**ccdc141 (Coiled-coil domain-containing 141) in Danio rerio**

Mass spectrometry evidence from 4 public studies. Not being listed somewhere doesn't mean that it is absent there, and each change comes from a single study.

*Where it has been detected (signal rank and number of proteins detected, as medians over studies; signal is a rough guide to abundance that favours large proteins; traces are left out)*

* ventricle	no. 1100 of 5000 (1 study)
* atrium	no. 1300 of 5300 (1 study)
* heart	no. 690 of 1200 (1 study)
* larval trunk	no. 4700 of 6800 (1 study)

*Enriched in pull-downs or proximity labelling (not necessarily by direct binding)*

* fully decellularized vs native whole ventricles [ventricles of adult zebrafish hearts]: quantified only in fully decellularized (n=3)
* half-decellularized vs native whole ventricles [ventricles of adult zebrafish hearts]: quantified only in half decellularized (n=3)